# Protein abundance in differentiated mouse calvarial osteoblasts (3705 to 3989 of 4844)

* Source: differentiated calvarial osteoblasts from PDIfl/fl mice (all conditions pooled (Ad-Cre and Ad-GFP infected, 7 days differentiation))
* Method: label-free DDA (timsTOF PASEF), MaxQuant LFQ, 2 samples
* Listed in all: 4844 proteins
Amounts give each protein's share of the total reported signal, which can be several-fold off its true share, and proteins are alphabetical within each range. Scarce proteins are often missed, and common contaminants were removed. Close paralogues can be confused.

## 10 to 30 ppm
Broad substrate specificity ATP-binding cassette transporter ABCG2 (Abcg2); Acyl-CoA dehydrogenase family member 10 (Acad10); Acyl-coenzyme A thioesterase 8 (Acot8); Disintegrin and metalloproteinase domain-containing protein 17 (Adam17); GDP-Man:Man(3)GlcNAc(2)-PP-Dol alpha-1,2-mannosyltransferase (Alg11); Alpha-1,2-mannosyltransferase ALG9 (Alg9); Alpha-methylacyl-CoA racemase (Amacr); Angiomotin (Amot); Serine/threonine-protein phosphatase 6 regulatory ankyrin repeat subunit B (Ankrd44); Rho GTPase-activating protein 5 (Arhgap5); ADP-ribosylation factor-like protein 6 (Arl6); Armadillo repeat-containing X-linked protein 2 (Armcx2); Damage-control phosphatase ARMT1 (Armt1).
Arf-GAP with SH3 domain, ANK repeat and PH domain-containing protein 3 (Asap3); Atlastin-1 (Atl1); Calcium-transporting ATPase type 2C member 1 (Atp2c1); Renin receptor (Atp6ap2); B-cell receptor-associated protein 29 (Bcap29); Breast cancer anti-estrogen resistance protein 1 (Bcar1); Protein bicaudal C homolog 1 (Bicc1); Ribosome biogenesis protein BOP1 (Bop1); BRCA1-associated protein (Brap); Bromodomain-containing protein 3 (Brd3); BSD domain-containing protein 1 (Bsdc1); Bystin (Bysl); Calcium/calmodulin-dependent protein kinase type 1D (Camk1d).
Coiled-coil domain-containing protein 90B, mitochondrial (Ccdc90b); Cerebral cavernous malformations protein 2 homolog (Ccm2); G1/S-specific cyclin-D3 (Ccnd3); CD2 antigen cytoplasmic tail-binding protein 2 (Cd2bp2); Cyclin-dependent kinase 11B (Cdk11b); Cyclin-dependent kinase 18 (Cdk18); Cerebellar degeneration-related protein 2-like (Cdr2l); Centromere protein V (Cenpv); Choline/ethanolamine kinase (Chkb); Rab proteins geranylgeranyltransferase component A 1 (Chm); Charged multivesicular body protein 7 (Chmp7); Inhibitor of nuclear factor kappa-B kinase subunit alpha (Chuk); Cytosolic iron-sulfur assembly component 2B (Ciao2b).
H(+)/Cl(-) exchange transporter 7 (Clcn7); Mitochondrial disaggregase (Clpb); Cap-specific mRNA (nucleoside-2'-O-)-methyltransferase 1 (Cmtr1); CCR4-NOT transcription complex subunit 11 (Cnot11); CCR4-NOT transcription complex subunit 2 (Cnot2); 2',3'-cyclic-nucleotide 3'-phosphodiesterase (Cnp); Cartilage oligomeric matrix protein (Comp); Coronin-7 (Coro7); Ceruloplasmin (Cp); Cleavage and polyadenylation specificity factor subunit 2 (Cpsf2); Cyclic AMP-responsive element-binding protein 1 (Creb1); Chondroitin sulfate N-acetylgalactosaminyltransferase 2 (Csgalnact2); Casein kinase I isoform gamma-1 (Csnk1g1).
Carboxy-terminal domain RNA polymerase II polypeptide A small phosphatase 1 (Ctdsp1); CBP80/20-dependent translation initiation factor (Ctif); CTTNBP2 N-terminal-like protein (Cttnbp2nl); Protein CASP (Cux1); Spliceosome-associated protein CWC27 homolog (Cwc27); Death-associated protein kinase 3 (Dapk3); Protein DDI1 homolog 2 (Ddi2); Differentially expressed in FDCP 6 (Def6); DENN domain-containing protein 4C (Dennd4c); Deoxyribose-phosphate aldolase (Dera); ATP-dependent RNA helicase DHX30 (Dhx30); Protein diaphanous homolog 2 (Diaph2); Dystrophin (Dmd).
Dynein axonemal assembly factor 5 (Dnaaf5); 5-hydroxymethyl-dUMP N-hydrolase (Dnph1); Nondiscriminating glutamyl-tRNA synthetase EARS2, mitochondrial (Ears2); ER degradation-enhancing alpha-mannosidase-like protein 3 (Edem3); Protein EFR3 homolog A (Efr3a); Elongator complex protein 6 (Elp6); EMILIN-1 (Emilin1); Echinoderm microtubule-associated protein-like 3 (Eml3); Ephrin type-B receptor 4 (Ephb4); DNA repair endonuclease XPF (Ercc4); Exosome complex component RRP46 (Exosc5); Exostosin-2 (Ext2); Protein FAM234A (Fam234a).
FERM, ARHGEF and pleckstrin domain-containing protein 2 (Farp2); Filamin-binding LIM protein 1 (Fblim1); F-box/LRR-repeat protein 20 (Fbxl20); F-box only protein 3 (Fbxo3); Tyrosine-protein kinase Fes/Fps (Fes); Formin-1 (Fmn1); Fibronectin type III and SPRY domain-containing protein 1 (Fsd1); pre-rRNA 2'-O-ribose RNA methyltransferase FTSJ3 (Ftsj3); Gigaxonin (Gan); 2-amino-3-ketobutyrate coenzyme A ligase, mitochondrial (Gcat); GRIP and coiled-coil domain-containing protein 1 (Gcc1); FAD-linked sulfhydryl oxidase ALR (Gfer); Gamma-glutamylaminecyclotransferase (Ggact).
Glutamine synthetase (Glul); Guanine nucleotide-binding protein G(I)/G(S)/G(O) subunit gamma-2 (Gng2); G-protein-signaling modulator 1 (Gpsm1); Alanine aminotransferase 2 (Gpt2); Gasdermin-D (Gsdmd); Transcription initiation factor IIB (Gtf2b); Histidine--tRNA ligase, mitochondrial (Hars2); Histone deacetylase 3 (Hdac3); E3 ubiquitin-protein ligase HECTD3 (Hectd3); Heat shock 70 kDa protein 12B (Hspa12b); Putative hydroxypyruvate isomerase (Hyi); Immunoglobulin superfamily DCC subclass member 4 (Igdcc4); Insulin-like growth factor 1 receptor (Igf1r).
Integrator complex subunit 14 (Ints14); Integrator complex subunit 3 (Ints3); Integrator complex subunit 4 (Ints4); Integrator complex subunit 8 (Ints8); Importin-13 (Ipo13); Interferon regulatory factor 2-binding protein 2 (Irf2bp2); Integrin beta-like protein 1 (Itgbl1); Inositol 1,4,5-trisphosphate-gated calcium channel ITPR2 (Itpr2); Bifunctional arginine demethylase and lysyl-hydroxylase JMJD6 (Jmjd6); Transcription factor JunD (Jund); Kin of IRRE-like protein 1 (Kirrel1); Kinesin light chain 3 (Klc3); Kelch domain-containing protein 4 (Klhdc4).
Kelch-like protein 9 (Klhl9); Inner nuclear membrane protein Man1 (Lemd3); Galectin-8 (Lgals8); DNA ligase 3 (Lig3); Lethal(2) giant larvae protein homolog 1 (Llgl1); Lysophosphatidylcholine acyltransferase 2 (Lpcat2); Acyl-CoA:lysophosphatidylglycerol acyltransferase 1 (Lpgat1); DISP complex protein LRCH3 (Lrch3); Leucine-rich repeat-containing protein 20 (Lrrc20); Volume-regulated anion channel subunit LRRC8A (Lrrc8a); E3 ubiquitin-protein ligase LRSAM1 (Lrsam1); Mitotic spindle assembly checkpoint protein MAD2A (Mad2l1); Methyl-CpG-binding domain protein 3 (Mbd3).
Cell surface glycoprotein MUC18 (Mcam); Molybdate-anion transporter (Mfsd5); E3 ubiquitin-protein ligase MGRN1 (Mgrn1); Large ribosomal subunit protein uL11m (Mrpl11); Large ribosomal subunit protein bL20m (Mrpl20); Large ribosomal subunit protein bL28m (Mrpl28); Large ribosomal subunit protein mL41 (Mrpl41); Large ribosomal subunit protein mL46 (Mrpl46); Large ribosomal subunit protein mL62 (Mrpl58); Large ribosomal subunit protein bL9m (Mrpl9); Small ribosomal subunit protein uS10m (Mrps10); Small ribosomal subunit protein uS14m (Mrps14); Small ribosomal subunit protein mS26 (Mrps26).
Large ribosomal subunit protein mL65 (Mrps30); Small ribosomal subunit protein mS34 (Mrps34); Small ribosomal subunit protein uS5m (Mrps5); Metastasis-associated protein MTA3 (Mta3); Myotubularin-related protein 10 (Mtmr10); NADH-ubiquinone oxidoreductase chain 5 (Mtnd5); Myeloid differentiation primary response protein MyD88 (Myd88); N-alpha-acetyltransferase 30 (Naa30); N-alpha-acetyltransferase 35, NatC auxiliary subunit (Naa35); Cytoplasmic protein NCK2 (Nck2); Nuclear distribution protein nudE homolog 1 (Nde1); Protein NDRG2 (Ndrg2); Protein NDRG4 (Ndrg4).
Arginine-hydroxylase NDUFAF5, mitochondrial (Ndufaf5); Nectin-2 (Nectin2); Negative elongation factor E (Nelfe); Neogenin (Neo1); Nidogen-2 (Nid2); Nucleoside diphosphate kinase homolog 7 (Nme7); 5'-nucleotidase domain-containing protein 3 (Nt5dc3); Tudor-interacting repair regulator protein (Nudt16l1); Nuclear pore complex protein Nup50 (Nup50); Mimecan (Ogn); Ubiquitin thioesterase otulin (Otulin); 3-oxoacyl-[acyl-carrier-protein] synthase, mitochondrial (Oxsm); Phosphofurin acidic cluster sorting protein 1 (Pacs1).
Phosphofurin acidic cluster sorting protein 2 (Pacs2); Protein PALS1 (Pals1); Pantothenate kinase 2, mitochondrial (Pank2); Peroxisomal N(1)-acetyl-spermine/spermidine oxidase (Paox); Protein mono-ADP-ribosyltransferase PARP4 (Parp4); PCI domain-containing protein 2 (Pcid2); High affinity cAMP-specific and IBMX-insensitive 3',5'-cyclic phosphodiesterase 8A (Pde8a); E3 ubiquitin-protein ligase PDZRN3 (Pdzrn3); Inactive tyrosine-protein kinase PEAK1 (Peak1); Peroxisomal biogenesis factor 3 (Pex3); 5-phosphohydroxy-L-lysine phospho-lyase (Phykpl); GPI-anchor transamidase component PIGU (Pigu); Phosphoinositide 3-kinase regulatory subunit 4 (Pik3r4).
Phosphatidylinositol 4-phosphate 5-kinase type-1 alpha (Pip5k1a); Pirin (Pir); Bifunctional polynucleotide phosphatase/kinase (Pnkp); DNA-directed RNA polymerase II subunit RPB7 (Polr2g); Serine/threonine-protein phosphatase 1 regulatory subunit 10 (Ppp1r10); Protein phosphatase inhibitor 2 (Ppp1r2); Serine/threonine-protein phosphatase 4 regulatory subunit 3A (Ppp4r3a); cAMP-dependent protein kinase type I-beta regulatory subunit (Prkar1b); U4/U6 small nuclear ribonucleoprotein Prp3 (Prpf3); Pre-mRNA-splicing factor 38A (Prpf38a); Pre-mRNA-processing factor 39 (Prpf39); Proteasome assembly chaperone 3 (Psmg3); Phosphatidylserine synthase 2 (Ptdss2).
Putative peptidyl-tRNA hydrolase PTRHD1 (Ptrhd1); PX domain-containing protein kinase-like protein (Pxk); Glycogen phosphorylase, liver form (Pygl); Uncharacterized protein C1orf50 homolog (Q5EBG8); Queuine tRNA-ribosyltransferase catalytic subunit 1 (Qtrt1); Ras-related protein Rab-24 (Rab24); Ras-related protein Rab-3A (Rab3a); Geranylgeranyl transferase type-2 subunit alpha (Rabggta); Rab-like protein 6 (Rabl6); Rap guanine nucleotide exchange factor 2 (Rapgef2); RNA-binding protein 10 (Rbm10); RNA-binding protein 26 (Rbm26); RNA-binding protein 28 (Rbm28).
RNA-binding protein 4 (Rbm4/Rbm4b); Recombining binding protein suppressor of hairless (Rbpj); Rabenosyn-5 (Rbsn); RCC1 and BTB domain-containing protein 1 (Rcbtb1); Mitochondrial Rho GTPase 2 (Rhot2); E3 ubiquitin-protein ligase RNF126 (Rnf126); E3 ubiquitin-protein ligase RNF170 (Rnf170); E3 ubiquitin-protein ligase BRE1A (Rnf20); E3 ubiquitin-protein ligase RNF213 (Rnf213); Ribosome production factor 2 homolog (Rpf2); Ribonuclease P protein subunit p30 (Rpp30); Ribonucleoside-diphosphate reductase large subunit (Rrm1); RRP12-like protein (Rrp12).
Reticulon-2 (Rtn2); Store-operated calcium entry-associated regulatory factor (Saraf); Myotubularin-related protein 5 (Sbf1); Vesicle-trafficking protein SEC22a (Sec22a); Protein adenylyltransferase SelO, mitochondrial (Selenoo); SEC14 domain and spectrin repeat-containing protein 1 (Sestd1); SH3 domain-containing protein 19 (Sh3d19); SID1 transmembrane family member 2 (Sidt2); SLAIN motif-containing protein 2 (Slain2); Equilibrative nucleoside transporter 3 (Slc29a3); CMP-sialic acid transporter (Slc35a1); Zinc transporter ZIP10 (Slc39a10); Metal cation symporter ZIP14 (Slc39a14).
SWI/SNF-related matrix-associated actin-dependent regulator of chromatin subfamily D member 2 (Smarcd2); Structural maintenance of chromosomes protein 4 (Smc4); Sushi, nidogen and EGF-like domain-containing protein 1 (Sned1); Maspardin (Spg21); Single-stranded DNA-binding protein 2 (Ssbp2/Ssbp3); STARD3 N-terminal-like protein (Stard3nl); Stromal interaction molecule 2 (Stim2); Stimulator of interferon genes protein (Sting1); Serine/threonine-protein kinase STK11 (Stk11); Serine/threonine-protein kinase 25 (Stk25); Serine/threonine-protein kinase 38-like (Stk38l); Syntaxin-17 (Stx17); Serine/threonine/tyrosine-interacting-like protein 2 (Styxl2).
Surfeit locus protein 1 (Surf1); RISC-loading complex subunit TARBP2 (Tarbp2); Threonine--tRNA ligase, mitochondrial (Tars2); TBC1 domain family member 10A (Tbc1d10a); TBC1 domain family member 22A (Tbc1d22a); TBC1 domain family member 23 (Tbc1d23); TBC1 domain family member 24 (Tbc1d24); TATA box-binding protein-like 1 (Tbpl1); Tudor domain-containing protein 3 (Tdrd3); Metalloproteinase inhibitor 3 (Timp3); Tumor necrosis factor alpha-induced protein 8 (Tnfaip8); Target of EGR1 protein 1 (Toe1); Trophoblast glycoprotein (Tpbg).
Trafficking protein particle complex subunit 2-like protein (Trappc2l); Three-prime repair exonuclease 1 (Trex1); Tripartite motif-containing protein 12A (Trim12a); Tripartite motif-containing protein 16 (Trim16); Tripartite motif-containing protein 3 (Trim3); tRNA (guanine(37)-N(1))-methyltransferase (Trmt5); Terminal uridylyltransferase 7 (Tut7); Ubiquitin-associated domain-containing protein 2 (Ubac2); Ubiquitin-conjugating enzyme E2 G2 (Ube2g2); UBX domain-containing protein 6 (Ubxn6); Regulator of nonsense transcripts 2 (Upf2); Ubiquitin carboxyl-terminal hydrolase 16 (Usp16); Vacuolar protein sorting-associated protein 11 homolog (Vps11).
Serine/threonine-protein kinase VRK1 (Vrk1); Wings apart-like protein homolog (Wapl); Actin nucleation-promoting factor WASL (Wasl); WW domain-binding protein 11 (Wbp11); WD repeat-containing protein 13 (Wdr13); Xyloside xylosyltransferase 1 (Xxylt1); Zinc finger CCCH domain-containing protein 4 (Zc3h4); Zinc finger C3HC-type protein 1 (Zc3hc1); NFX1-type zinc finger-containing protein 1 (Znfx1); Zinc-regulated GTPase metalloprotein activator 1 (Zng1); Zinc finger HIT domain-containing protein 2 (Znhit2); Zinc finger ZZ-type and EF-hand domain-containing protein 1 (Zzef1).